Protein abundance in human MCF-7 breast cancer cells [1-477 of 2863]

MCF-7 is a human breast adenocarcinoma cell line of luminal epithelial type that expresses the estrogen receptor. Whole cells were lysed in urea, digested with trypsin and measured by data-independent acquisition mass spectrometry.

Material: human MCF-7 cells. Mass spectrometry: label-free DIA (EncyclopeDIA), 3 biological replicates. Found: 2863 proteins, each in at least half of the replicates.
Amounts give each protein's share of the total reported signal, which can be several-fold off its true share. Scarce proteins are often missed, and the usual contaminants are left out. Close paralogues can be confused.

Keratin, type II cytoskeletal 8 (KRT8): 2.3%; Actin, cytoplasmic 1 (ACTB): 2%; Glyceraldehyde-3-phosphate dehydrogenase (GAPDH): 1.8%; Keratin, type I cytoskeletal 19 (KRT19): 1.6%; Histone H4 (H4C1): 1.5%; Heat shock protein beta-1 (HSPB1): 1.4%; Keratin, type I cytoskeletal 18 (KRT18): 1.3%; UDP-glucose 6-dehydrogenase (UGDH): 1.2%; Fatty acid synthase (FASN): 1.1%; Heat shock protein HSP 90-alpha (HSP90AA1): 1%; Fructose-bisphosphate aldolase A (ALDOA): 0.85%; Pyruvate kinase PKM (PKM): 0.83%; Heat shock 70 kDa protein 1A (HSPA1A): 0.83%; Elongation factor 2 (EEF2): 0.79%; 60 kDa heat shock protein, mitochondrial (HSPD1): 0.78%.
Filamin-A (FLNA): 0.76%; 14-3-3 protein zeta/delta (YWHAZ): 0.74%; Endoplasmic reticulum chaperone BiP (HSPA5): 0.73%; Glucose-6-phosphate 1-dehydrogenase (G6PD): 0.73%; Malate dehydrogenase, mitochondrial (MDH2): 0.71%; Alpha-actinin-4 (ACTN4): 0.61%; ATP synthase F(1) complex subunit beta, mitochondrial (ATP5F1B): 0.61%; Tubulin beta-4A chain (TUBB4A): 0.58%; Alpha-enolase (ENO1): 0.53%; Plectin (PLEC): 0.5%; Heat shock cognate 71 kDa protein (HSPA8): 0.5%; Clathrin heavy chain 1 (CLTC): 0.48%; Histone H2B type 1-K (H2BC12): 0.48%; ATP synthase F(1) complex subunit alpha, mitochondrial (ATP5F1A): 0.48%; Heat shock protein HSP 90-beta (HSP90AB1): 0.46%.
Stress-70 protein, mitochondrial (HSPA9): 0.46%; Actin, aortic smooth muscle (ACTA2): 0.45%; Elongation factor 1-alpha 1 (EEF1A1): 0.44%; Triosephosphate isomerase (TPI1): 0.42%; Tubulin alpha-1B chain (TUBA1B): 0.41%; Cathepsin D (CTSD): 0.41%; Transitional endoplasmic reticulum ATPase (VCP): 0.39%; Transketolase (TKT): 0.37%; Cofilin-1 (CFL1): 0.36%; Profilin-1 (PFN1): 0.36%; Heterogeneous nuclear ribonucleoprotein U (HNRNPU): 0.36%; Tubulin beta chain (TUBB): 0.35%; Protein disulfide-isomerase (P4HB): 0.35%; Fructose-1,6-bisphosphatase 1 (FBP1): 0.35%; Heterogeneous nuclear ribonucleoprotein K (HNRNPK): 0.34%.
Heterogeneous nuclear ribonucleoproteins A2/B1 (HNRNPA2B1): 0.33%; 10 kDa heat shock protein, mitochondrial (HSPE1): 0.32%; Peptidyl-prolyl cis-trans isomerase A (PPIA): 0.32%; Nucleoside diphosphate kinase A (NME1): 0.31%; Anterior gradient protein 2 homolog (AGR2): 0.3%; Prelamin-A/C (LMNA): 0.3%; Filamin-B (FLNB): 0.29%; Probable ATP-dependent RNA helicase DDX5 (DDX5): 0.27%; Non-selective voltage-gated ion channel VDAC1 (VDAC1): 0.26%; Protein S100-A11 (S100A11): 0.26%; Phosphoglycerate kinase 1 (PGK1): 0.26%; Sodium/potassium-transporting ATPase subunit alpha-1 (ATP1A1): 0.26%; ATP-dependent RNA helicase A (DHX9): 0.25%; Small ribosomal subunit protein uS3 (RPS3): 0.25%; Ubiquitin-like modifier-activating enzyme 1 (UBA1): 0.25%.
Histone H2A type 1-B/E (H2AC4): 0.24%; Putative annexin A2-like protein (ANXA2P2): 0.24%; Peptidyl-prolyl cis-trans isomerase FKBP4 (FKBP4): 0.23%; Elongation factor Tu, mitochondrial (TUFM): 0.23%; Isocitrate dehydrogenase [NADP] cytoplasmic (IDH1): 0.22%; Small ribosomal subunit protein RACK1 (RACK1): 0.22%; Neuroblast differentiation-associated protein AHNAK (AHNAK): 0.22%; Small ribosomal subunit protein uS2B (RPSA2): 0.22%; ADP/ATP translocase 2 (SLC25A5): 0.22%; Poly(rC)-binding protein 1 (PCBP1): 0.22%; Peroxisomal multifunctional enzyme type 2 (HSD17B4): 0.22%; Calreticulin (CALR): 0.21%; 6-phosphogluconate dehydrogenase, decarboxylating (PGD): 0.21%; Serine/arginine-rich splicing factor 1 (SRSF1): 0.21%; C-1-tetrahydrofolate synthase, cytoplasmic (MTHFD1): 0.21%.
Peroxiredoxin-2 (PRDX2): 0.21%; Endoplasmin (HSP90B1): 0.2%; Nucleolin (NCL): 0.2%; Heterogeneous nuclear ribonucleoprotein M (HNRNPM): 0.2%; Protein disulfide-isomerase A6 (PDIA6): 0.2%; Tropomyosin alpha-3 chain (TPM3): 0.19%; Transcription intermediary factor 1-beta (TRIM28): 0.19%; Eukaryotic initiation factor 4A-I (EIF4A1): 0.19%; Splicing factor, proline- and glutamine-rich (SFPQ): 0.19%; Trifunctional enzyme subunit alpha, mitochondrial (HADHA): 0.19%; Putative nucleoside diphosphate kinase (NME2P1): 0.19%; DNA-dependent protein kinase catalytic subunit (PRKDC): 0.19%; Neutral alpha-glucosidase AB (GANAB): 0.19%; Chloride intracellular channel protein 1 (CLIC1): 0.18%; Protein disulfide-isomerase A4 (PDIA4): 0.18%.
Thioredoxin domain-containing protein 5 (TXNDC5): 0.18%; Fructose-bisphosphate aldolase C (ALDOC): 0.18%; Electron transfer flavoprotein subunit alpha, mitochondrial (ETFA): 0.18%; Na(+)/H(+) exchange regulatory cofactor NHE-RF1 (NHERF1): 0.18%; Prohibitin 1 (PHB1): 0.17%; Bifunctional purine biosynthesis protein ATIC (ATIC): 0.17%; Large ribosomal subunit protein uL10 (RPLP0): 0.17%; Leucine-rich PPR motif-containing protein, mitochondrial (LRPPRC): 0.17%; Stress-induced-phosphoprotein 1 (STIP1): 0.17%; Serine/arginine-rich splicing factor 3 (SRSF3): 0.17%; Elongation factor 1-gamma (EEF1G): 0.17%; Polypyrimidine tract-binding protein 1 (PTBP1): 0.17%; T-complex protein 1 subunit theta (CCT8): 0.17%; Malate dehydrogenase, cytoplasmic (MDH1): 0.16%; Heterogeneous nuclear ribonucleoprotein A1 (HNRNPA1): 0.16%.
Staphylococcal nuclease domain-containing protein 1 (SND1): 0.16%; Peroxiredoxin-6 (PRDX6): 0.16%; 2,4-dienoyl-CoA reductase [(3E)-enoyl-CoA-producing], mitochondrial (DECR1): 0.16%; GTP-binding nuclear protein Ran (RAN): 0.16%; T-complex protein 1 subunit beta (CCT2): 0.16%; Small ribosomal subunit protein eS8 (RPS8): 0.15%; Glucose-6-phosphate isomerase (GPI): 0.15%; Electron transfer flavoprotein subunit beta (ETFB): 0.15%; Cytoplasmic dynein 1 heavy chain 1 (DYNC1H1): 0.15%; Myosin-9 (MYH9): 0.15%; Prohibitin-2 (PHB2): 0.15%; Dolichyl-diphosphooligosaccharide--protein glycosyltransferase subunit 1 (RPN1): 0.15%; Heterogeneous nuclear ribonucleoprotein R (HNRNPR): 0.15%; Heterogeneous nuclear ribonucleoprotein D0 (HNRNPD): 0.15%; Hexokinase-1 (HK1): 0.15%.
Ras-related protein Rab-7a (RAB7A): 0.15%; 14-3-3 protein theta (YWHAQ): 0.14%; Nucleophosmin (NPM1): 0.14%; Polyadenylate-binding protein 1 (PABPC1): 0.14%; Galectin-3 (LGALS3): 0.14%; Protein disulfide-isomerase A3 (PDIA3): 0.14%; Rab GDP dissociation inhibitor alpha (GDI1): 0.14%; Large ribosomal subunit protein eL18 (RPL18): 0.14%; Far upstream element-binding protein 1 (FUBP1): 0.14%; Interleukin enhancer-binding factor 3 (ILF3): 0.14%; Lamin-B1 (LMNB1): 0.14%; Small ribosomal subunit protein eS7 (RPS7): 0.13%; Heterogeneous nuclear ribonucleoprotein H (HNRNPH1): 0.13%; Large ribosomal subunit protein uL4 (RPL4): 0.13%; Serpin H1 (SERPINH1): 0.13%.
ATP-dependent RNA helicase DDX39A (DDX39A): 0.13%; Heterogeneous nuclear ribonucleoprotein A1-like 3 (HNRNPA1L3): 0.13%; Annexin A2 (ANXA2): 0.13%; X-ray repair cross-complementing protein 5 (XRCC5): 0.13%; Non-POU domain-containing octamer-binding protein (NONO): 0.13%; Poly(rC)-binding protein 3 (PCBP3): 0.13%; Heterogeneous nuclear ribonucleoprotein Q (SYNCRIP): 0.13%; Clathrin heavy chain 2 (CLTCL1): 0.13%; Glucosidase 2 subunit beta (PRKCSH): 0.13%; 14-3-3 protein epsilon (YWHAE): 0.12%; Mitochondrial adenyl nucleotide antiporter SLC25A24 (SLC25A24): 0.12%; Alanine--tRNA ligase, cytoplasmic (AARS1): 0.12%; Ras GTPase-activating-like protein IQGAP1 (IQGAP1): 0.12%; Heterogeneous nuclear ribonucleoprotein L (HNRNPL): 0.12%; X-ray repair cross-complementing protein 6 (XRCC6): 0.12%.
Peroxiredoxin-5, mitochondrial (PRDX5): 0.12%; ATP-dependent RNA helicase DDX3X (DDX3X): 0.12%; Epiplakin (EPPK1): 0.12%; Gelsolin (GSN): 0.12%; T-complex protein 1 subunit gamma (CCT3): 0.12%; Serine hydroxymethyltransferase, mitochondrial (SHMT2): 0.12%; Ras-related protein Rab-11A (RAB11A): 0.12%; Large ribosomal subunit protein uL30 (RPL7): 0.11%; Serine/threonine-protein phosphatase 2A 65 kDa regulatory subunit A alpha isoform (PPP2R1A): 0.11%; Peroxiredoxin-1 (PRDX1): 0.11%; Elongation factor 1-delta (EEF1D): 0.11%; Leucine-rich repeat-containing protein 59 (LRRC59): 0.11%; ATP-citrate synthase (ACLY): 0.11%; Heterogeneous nuclear ribonucleoprotein A3 (HNRNPA3): 0.11%; Splicing factor 3B subunit 3 (SF3B3): 0.11%.
Large ribosomal subunit protein P2 (RPLP2): 0.11%; U5 small nuclear ribonucleoprotein 200 kDa helicase (SNRNP200): 0.11%; Cellular retinoic acid-binding protein 2 (CRABP2): 0.11%; RNA-binding protein 14 (RBM14): 0.11%; Cullin-associated NEDD8-dissociated protein 1 (CAND1): 0.11%; Ezrin (EZR): 0.11%; Peptidyl-prolyl cis-trans isomerase B (PPIB): 0.1%; Non-selective voltage-gated ion channel VDAC2 (VDAC2): 0.1%; Adenosylhomocysteinase (AHCY): 0.1%; Small ribosomal subunit protein uS11 (RPS14): 0.1%; Myosin-14 (MYH14): 0.1%; Large ribosomal subunit protein eL8 (RPL7A): 0.1%; Very long-chain specific acyl-CoA dehydrogenase, mitochondrial (ACADVL): 0.1%; Citrate synthase, mitochondrial (CS): 0.1%; T-complex protein 1 subunit delta (CCT4): 0.1%.
Rab GDP dissociation inhibitor beta (GDI2): 0.1%; Matrin-3 (MATR3): 0.1%; Small ribosomal subunit protein eS25 (RPS25): 0.098%; Heat shock protein 75 kDa, mitochondrial (TRAP1): 0.098%; RNA-binding motif protein, X chromosome (RBMX): 0.098%; Flavin reductase (NADPH) (BLVRB): 0.097%; Phosphoglycerate mutase 1 (PGAM1): 0.096%; Delta(3,5)-Delta(2,4)-dienoyl-CoA isomerase, mitochondrial (ECH1): 0.096%; Adenine phosphoribosyltransferase (APRT): 0.095%; Exportin-2 (CSE1L): 0.095%; Transaldolase (TALDO1): 0.095%; Core histone macro-H2A.1 (MACROH2A1): 0.095%; DNA damage-binding protein 1 (DDB1): 0.094%; ATP synthase peripheral stalk subunit OSCP, mitochondrial (ATP5PO): 0.094%; Brain acid soluble protein 1 (BASP1): 0.093%.
Parkinson disease protein 7 (PARK7): 0.093%; Interleukin enhancer-binding factor 2 (ILF2): 0.093%; 3-hydroxyacyl-CoA dehydrogenase type-2 (HSD17B10): 0.092%; Myoferlin (MYOF): 0.092%; Ras-related protein Rab-13 (RAB13): 0.092%; Small ribosomal subunit protein eS4, X isoform (RPS4X): 0.092%; Ras-related protein Rab-35 (RAB35): 0.092%; Eukaryotic initiation factor 4A-III (EIF4A3): 0.092%; Glutamate dehydrogenase 1, mitochondrial (GLUD1): 0.091%; Endoplasmic reticulum resident protein 29 (ERP29): 0.091%; Heterogeneous nuclear ribonucleoprotein C-like 2 (HNRNPCL2): 0.091%; Enoyl-CoA hydratase, mitochondrial (ECHS1): 0.09%; High mobility group protein B1 (HMGB1): 0.09%; Small ribosomal subunit protein uS5 (RPS2): 0.089%; Coatomer subunit alpha (COPA): 0.089%.
Latexin (LXN): 0.089%; DNA topoisomerase 1 (TOP1): 0.088%; Large ribosomal subunit protein eL30 (RPL30): 0.087%; Proliferation-associated protein 2G4 (PA2G4): 0.085%; Radixin (RDX): 0.085%; Importin subunit beta-1 (KPNB1): 0.085%; Far upstream element-binding protein 2 (KHSRP): 0.084%; Extended synaptotagmin-1 (ESYT1): 0.084%; L-lactate dehydrogenase A chain (LDHA): 0.084%; Trifunctional enzyme subunit beta, mitochondrial (HADHB): 0.084%; 116 kDa U5 small nuclear ribonucleoprotein component (EFTUD2): 0.084%; Coatomer subunit beta' (COPB2): 0.083%; Large ribosomal subunit protein eL6 (RPL6): 0.083%; Proteasome subunit alpha type-1 (PSMA1): 0.083%; Transgelin-2 (TAGLN2): 0.083%.
Septin-9 (SEPTIN9): 0.083%; T-complex protein 1 subunit eta (CCT7): 0.082%; Transferrin receptor protein 1 (TFRC): 0.082%; Ribonuclease inhibitor (RNH1): 0.082%; Calnexin (CANX): 0.082%; Proteasome subunit beta type-6 (PSMB6): 0.082%; Methanethiol oxidase (SELENBP1): 0.082%; Poly [ADP-ribose] polymerase 1 (PARP1): 0.082%; Heterogeneous nuclear ribonucleoprotein D-like (HNRNPDL): 0.081%; Aconitate hydratase, mitochondrial (ACO2): 0.081%; T-complex protein 1 subunit alpha (TCP1): 0.081%; 4-aminobutyrate aminotransferase, mitochondrial (ABAT): 0.081%; Thioredoxin-dependent peroxide reductase, mitochondrial (PRDX3): 0.081%; Aspartate--tRNA ligase, cytoplasmic (DARS1): 0.08%; Apoptosis-inducing factor 1, mitochondrial (AIFM1): 0.08%.
Large ribosomal subunit protein eL14 (RPL14): 0.08%; Actin-related protein 3 (ACTR3): 0.08%; Proteasome subunit alpha type-7 (PSMA7): 0.079%; Delta-1-pyrroline-5-carboxylate synthase (ALDH18A1): 0.079%; Annexin A5 (ANXA5): 0.079%; Large ribosomal subunit protein eL22 (RPL22): 0.078%; Spectrin beta chain, non-erythrocytic 1 (SPTBN1): 0.078%; Eukaryotic translation initiation factor 5A-1 (EIF5A): 0.078%; Dihydrolipoyl dehydrogenase, mitochondrial (DLD): 0.078%; Proteasome subunit alpha type-6 (PSMA6): 0.077%; Ras-related protein Rab-3D (RAB3D): 0.077%; Small ribosomal subunit protein uS15 (RPS13): 0.077%; Poly(rC)-binding protein 2 (PCBP2): 0.077%; Cleavage stimulation factor subunit 1 (CSTF1): 0.077%; Hypoxia up-regulated protein 1 (HYOU1): 0.076%.
Glycerol-3-phosphate dehydrogenase, mitochondrial (GPD2): 0.076%; DNA repair nuclease/redox regulator APEX1 (APEX1): 0.076%; Dolichyl-diphosphooligosaccharide--protein glycosyltransferase 48 kDa subunit (DDOST): 0.075%; Glutathione S-transferase Mu 3 (GSTM3): 0.075%; START domain-containing protein 10 (STARD10): 0.074%; DNA replication licensing factor MCM7 (MCM7): 0.074%; Cytochrome b-c1 complex subunit 1, mitochondrial (UQCRC1): 0.074%; Carbonic anhydrase 2 (CA2): 0.073%; Spectrin alpha chain, non-erythrocytic 1 (SPTAN1): 0.073%; Phosphoglycerate mutase 2 (PGAM2): 0.073%; Probable ATP-dependent RNA helicase DDX17 (DDX17): 0.073%; Ubiquitin-conjugating enzyme E2 N (UBE2N): 0.073%; RuvB-like 1 (RUVBL1): 0.071%; T-complex protein 1 subunit epsilon (CCT5): 0.071%; Heat shock 70 kDa protein 13 (HSPA13): 0.071%.
Ras-related protein Rab-6A (RAB6A): 0.071%; Large ribosomal subunit protein uL18 (RPL5): 0.071%; WD repeat-containing protein 1 (WDR1): 0.071%; Cytosol aminopeptidase (LAP3): 0.07%; Bifunctional glutamate/proline--tRNA ligase (EPRS1): 0.069%; RuvB-like 2 (RUVBL2): 0.069%; Importin subunit alpha-1 (KPNA2): 0.069%; Methylcrotonoyl-CoA carboxylase beta chain, mitochondrial (MCCC2): 0.068%; Solute carrier family 25 member 3 (SLC25A3): 0.068%; Small ribosomal subunit protein uS8 (RPS15A): 0.067%; Small ribosomal subunit protein uS17 (RPS11): 0.067%; U2 small nuclear ribonucleoprotein A' (SNRPA1): 0.067%; General transcription factor II-I (GTF2I): 0.067%; Serine/arginine repetitive matrix protein 2 (SRRM2): 0.067%; Splicing factor 3B subunit 2 (SF3B2): 0.067%.
Heat shock protein 105 kDa (HSPH1): 0.066%; Phosphatidylethanolamine-binding protein 1 (PEBP1): 0.066%; Phosphoenolpyruvate carboxykinase [GTP], mitochondrial (PCK2): 0.066%; Heterogeneous nuclear ribonucleoprotein H3 (HNRNPH3): 0.066%; Succinate dehydrogenase [ubiquinone] flavoprotein subunit, mitochondrial (SDHA): 0.065%; NADPH--cytochrome P450 reductase (POR): 0.065%; Arginine--tRNA ligase, cytoplasmic (RARS1): 0.065%; Proteasome activator complex subunit 1 (PSME1): 0.064%; Pre-mRNA-processing factor 19 (PRPF19): 0.064%; Small ribosomal subunit protein eS6 (RPS6): 0.064%; Non-selective voltage-gated ion channel VDAC3 (VDAC3): 0.064%; Small ribosomal subunit protein eS1 (RPS3A): 0.064%; Splicing factor 3B subunit 1 (SF3B1): 0.063%; Elongation factor 1-alpha 2 (EEF1A2): 0.063%; Large ribosomal subunit protein eL13 (RPL13): 0.062%.
Histone H1.5 (H1-5): 0.062%; Serine/arginine-rich splicing factor 7 (SRSF7): 0.062%; Small ribosomal subunit protein eS12 (RPS12): 0.062%; ATP-dependent 6-phosphofructokinase, platelet type (PFKP): 0.062%; Tumor protein D54 (TPD52L2): 0.062%; ATP-dependent RNA helicase DHX15 (DHX15): 0.062%; Small ribosomal subunit protein eS24 (RPS24): 0.061%; Ras-related protein Rab-33B (RAB33B): 0.061%; Ribosome-binding protein 1 (RRBP1): 0.061%; Src substrate cortactin (CTTN): 0.061%; Alpha-actinin-1 (ACTN1): 0.061%; Large ribosomal subunit protein uL13 (RPL13A): 0.06%; Ras-related protein Rab-1A (RAB1A): 0.06%; F-actin-capping protein subunit alpha-1 (CAPZA1): 0.06%; 26S proteasome regulatory subunit 7 (PSMC2): 0.06%.
Ras-related protein Rab-15 (RAB15): 0.06%; Large ribosomal subunit protein uL15 (RPL27A): 0.059%; Dipeptidyl peptidase 3 (DPP3): 0.059%; Amino acid transporter heavy chain SLC3A2 (SLC3A2): 0.059%; Isocitrate dehydrogenase [NADP], mitochondrial (IDH2): 0.059%; ATP synthase F(0) complex subunit g, mitochondrial (ATP5MG): 0.059%; Bifunctional phosphoribosylaminoimidazole carboxylase/phosphoribosylaminoimidazole succinocarboxamide synthetase (PAICS): 0.058%; T-complex protein 1 subunit zeta (CCT6A): 0.058%; Lamina-associated polypeptide 2, isoform alpha (TMPO): 0.058%; 26S proteasome regulatory subunit 10B (PSMC6): 0.058%; Regulator of nonsense transcripts 1 (UPF1): 0.058%; Eukaryotic translation initiation factor 3 subunit A (EIF3A): 0.058%; Carnitine O-palmitoyltransferase 1, liver isoform (CPT1A): 0.058%; Isoleucine--tRNA ligase, cytoplasmic (IARS1): 0.058%; Heterogeneous nuclear ribonucleoprotein U-like protein 2 (HNRNPUL2): 0.057%.
Polyubiquitin-B (UBB): 0.057%; Copine-3 (CPNE3): 0.057%; Heat shock 70 kDa protein 4 (HSPA4): 0.057%; Sarcoplasmic/endoplasmic reticulum calcium ATPase 2 (ATP2A2): 0.056%; ATP-dependent RNA helicase DDX1 (DDX1): 0.056%; Isochorismatase domain-containing protein 1 (ISOC1): 0.056%; Cytochrome c oxidase subunit 4 isoform 1, mitochondrial (COX4I1): 0.056%; Cell division control protein 42 homolog (CDC42): 0.055%; U1 small nuclear ribonucleoprotein 70 kDa (SNRNP70): 0.055%; Cell adhesion molecule CEACAM5 (CEACAM5): 0.055%; LLGL scribble cell polarity complex component 2 (LLGL2): 0.055%; Cytochrome P450 1B1 (CYP1B1): 0.054%; Signal transducer and activator of transcription 1-alpha/beta (STAT1): 0.054%; Cytoskeleton-associated protein 4 (CKAP4): 0.054%; Small ribosomal subunit protein uS7 (RPS5): 0.054%.
Large ribosomal subunit protein eL29 (RPL29): 0.054%; 14-3-3 protein gamma (YWHAG): 0.054%; DNA replication licensing factor MCM3 (MCM3): 0.054%; Lysine--tRNA ligase (KARS1): 0.054%; Small ribosomal subunit protein uS2 (RPSA): 0.054%; ADP-ribosylation factor 3 (ARF3): 0.054%; Histone H1.4 (H1-4): 0.053%; Glycogen phosphorylase, brain form (PYGB): 0.053%; Ubiquitin-conjugating enzyme E2 variant 1 (UBE2V1): 0.053%; Membrane-bound acylglycerophosphatidylinositol O-acyltransferase MBOAT7 (MBOAT7): 0.053%; Cell cycle and apoptosis regulator protein 2 (CCAR2): 0.053%; Large ribosomal subunit protein uL3 (RPL3): 0.052%; Coatomer subunit delta (ARCN1): 0.052%; Acidic leucine-rich nuclear phosphoprotein 32 family member A (ANP32A): 0.052%; DNA replication licensing factor MCM5 (MCM5): 0.051%.
Obg-like ATPase 1 (OLA1): 0.051%; Dolichyl-diphosphooligosaccharide--protein glycosyltransferase subunit 2 (RPN2): 0.051%; Mucin-5B (MUC5B): 0.051%; Pre-mRNA-processing-splicing factor 8 (PRPF8): 0.051%; AP-2 complex subunit beta (AP2B1): 0.051%; Large ribosomal subunit protein eL20 (RPL18A): 0.051%; F-actin-capping protein subunit beta (CAPZB): 0.05%; Hsp90 co-chaperone Cdc37 (CDC37): 0.05%; Vesicle-trafficking protein SEC22b (SEC22B): 0.05%; Sideroflexin-1 (SFXN1): 0.05%; Adenylyl cyclase-associated protein 1 (CAP1): 0.05%; Actin-related protein 2 (ACTR2): 0.05%; Annexin A4 (ANXA4): 0.05%; Protein S100-P (S100P): 0.05%; Cytosolic purine 5'-nucleotidase (NT5C2): 0.05%.
Protein arginine N-methyltransferase 1 (PRMT1): 0.049%; Splicing factor U2AF 65 kDa subunit (U2AF2): 0.049%; Proteasome subunit alpha type-5 (PSMA5): 0.049%; DNA replication licensing factor MCM2 (MCM2): 0.049%; Probable ATP-dependent RNA helicase DDX6 (DDX6): 0.049%; Large ribosomal subunit protein uL23 (RPL23A): 0.049%; Ribosomal L1 domain-containing protein 1 (RSL1D1): 0.049%; Prosaposin (PSAP): 0.049%; ELAV-like protein 1 (ELAVL1): 0.048%; Ubiquitin carboxyl-terminal hydrolase 5 (USP5): 0.048%; Heterogeneous nuclear ribonucleoprotein U-like protein 1 (HNRNPUL1): 0.048%; B-cell receptor-associated protein 31 (BCAP31): 0.048%; Proteasome subunit beta type-5 (PSMB5): 0.048%; Adapter SH3BGRL (SH3BGRL): 0.048%; Small ribosomal subunit protein eS17 (RPS17): 0.048%.
DNA replication licensing factor MCM4 (MCM4): 0.047%; Large ribosomal subunit protein uL14 (RPL23): 0.047%; ATP synthase peripheral stalk subunit d, mitochondrial (ATP5PD): 0.047%; ADP-ribosylation factor 4 (ARF4): 0.047%; Synaptic vesicle membrane protein VAT-1 homolog (VAT1): 0.047%; Proteasome subunit alpha type-3 (PSMA3): 0.047%; Proteasome subunit alpha type-2 (PSMA2): 0.047%; Stomatin-like protein 2, mitochondrial (STOML2): 0.047%; Large ribosomal subunit protein uL11 (RPL12): 0.047%; Nucleosome assembly protein 1-like 1 (NAP1L1): 0.046%; ATP synthase F(1) complex subunit gamma, mitochondrial (ATP5F1C): 0.046%; Stalled ribosome sensor GCN1 (GCN1): 0.046%; Heat shock 70 kDa protein 4L (HSPA4L): 0.046%; Nucleolar RNA helicase 2 (DDX21): 0.046%; Vigilin (HDLBP): 0.046%.
Large ribosomal subunit protein uL5 (RPL11): 0.046%; Eukaryotic translation initiation factor 3 subunit E (EIF3E): 0.046%; F-actin-capping protein subunit alpha-2 (CAPZA2): 0.046%; Calpain-1 catalytic subunit (CAPN1): 0.046%; Carbonyl reductase [NADPH] 1 (CBR1): 0.045%; Spliceosome RNA helicase DDX39B (DDX39B): 0.045%; Methionine--tRNA ligase, cytoplasmic (MARS1): 0.045%; Destrin (DSTN): 0.045%; UDP-glucose:glycoprotein glucosyltransferase 1 (UGGT1): 0.045%; ATP-dependent 6-phosphofructokinase, liver type (PFKL): 0.045%; Eukaryotic translation initiation factor 2 subunit 3 (EIF2S3): 0.045%; Desmoplakin (DSP): 0.045%; Barrier-to-autointegration factor (BANF1): 0.045%; Proteasome subunit beta type-1 (PSMB1): 0.045%; Programmed cell death 6-interacting protein (PDCD6IP): 0.045%.
Large ribosomal subunit protein uL22 (RPL17): 0.044%; 14-3-3 protein beta/alpha (YWHAB): 0.044%; DNA replication licensing factor MCM6 (MCM6): 0.044%; Cytochrome c oxidase subunit 2 (MT-CO2): 0.044%; Transmembrane protein 205 (TMEM205): 0.044%; 26S proteasome regulatory subunit 8 (PSMC5): 0.044%; Valine--tRNA ligase (VARS1): 0.044%; Cytochrome c oxidase subunit 5A, mitochondrial (COX5A): 0.044%; Protein RCC2 (RCC2): 0.044%; Small nuclear ribonucleoprotein Sm D3 (SNRPD3): 0.043%; Protein canopy homolog 2 (CNPY2): 0.043%; Protein DEK (DEK): 0.043%; Calpain small subunit 1 (CAPNS1): 0.043%; Adipocyte plasma membrane-associated protein (APMAP): 0.043%; High mobility group protein B1-like 1 (HMGB1P1): 0.043%.
AP-2 complex subunit alpha-1 (AP2A1): 0.042%; 2-oxoglutarate dehydrogenase complex component E1 (OGDH): 0.042%; Small ribosomal subunit protein uS4 (RPS9): 0.042%; Vimentin (VIM): 0.042%; MICOS complex subunit MIC60 (IMMT): 0.042%; Sterol carrier protein 2 (SCP2): 0.042%; Hepatoma-derived growth factor (HDGF): 0.042%; Protein transport protein Sec24C (SEC24C): 0.042%; Multifunctional protein CAD (CAD): 0.042%; Bifunctional 3'-phosphoadenosine 5'-phosphosulfate synthase 2 (PAPSS2): 0.042%; Small ribosomal subunit protein uS13 (RPS18): 0.042%; Coatomer subunit beta (COPB1): 0.041%; Talin-1 (TLN1): 0.041%; Eukaryotic translation initiation factor 2 subunit 1 (EIF2S1): 0.041%; Large ribosomal subunit protein eL36 (RPL36): 0.041%.
Jupiter microtubule associated homolog 2 (JPT2): 0.041%; NADH-ubiquinone oxidoreductase 75 kDa subunit, mitochondrial (NDUFS1): 0.041%; Cytochrome b-c1 complex subunit 2, mitochondrial (UQCRC2): 0.041%; Large proline-rich protein BAG6 (BAG6): 0.041%; Tropomyosin alpha-4 chain (TPM4): 0.04%; Dihydrolipoyllysine-residue succinyltransferase component of 2-oxoglutarate dehydrogenase complex, mitochondrial (DLST): 0.04%; Proteasome subunit beta type-2 (PSMB2): 0.04%; Guanine nucleotide-binding protein G(I)/G(S)/G(T) subunit beta-1 (GNB1): 0.04%; Eukaryotic translation initiation factor 3 subunit C-like protein (EIF3CL): 0.04%; Myosin regulatory light chain 12B (MYL12B): 0.04%; Coatomer subunit gamma-1 (COPG1): 0.04%; Cytochrome c oxidase subunit 6B1 (COX6B1): 0.04%; Nascent polypeptide-associated complex subunit alpha, muscle-specific form (NACA): 0.04%; AP-1 complex subunit beta-1 (AP1B1): 0.04%; Rho-related GTP-binding protein RhoC (RHOC): 0.04%.
Lupus La protein (SSB): 0.04%; Eukaryotic translation initiation factor 4 gamma 1 (EIF4G1): 0.04%; Protein SETSIP (SETSIP): 0.04%; 26S proteasome regulatory subunit 4 (PSMC1): 0.039%; Small ribosomal subunit protein uS10 (RPS20): 0.039%; Major vault protein (MVP): 0.039%; LIM and SH3 domain protein 1 (LASP1): 0.039%; Rho GDP-dissociation inhibitor 1 (ARHGDIA): 0.039%; Large ribosomal subunit protein uL16 (RPL10): 0.039%; Ras GTPase-activating protein-binding protein 1 (G3BP1): 0.039%; Actin-related protein 2/3 complex subunit 2 (ARPC2): 0.039%; Protein transport protein Sec23A (SEC23A): 0.039%.

Keratins 8, 18 and 19 sit near the top alongside actin and GAPDH, the typical simple-epithelial intermediate filament set of luminal breast cells. HSPB1, UGDH and fatty acid synthase are also notably abundant. Smooth muscle actin likely owes part of its signal to peptides shared with cytoplasmic actin.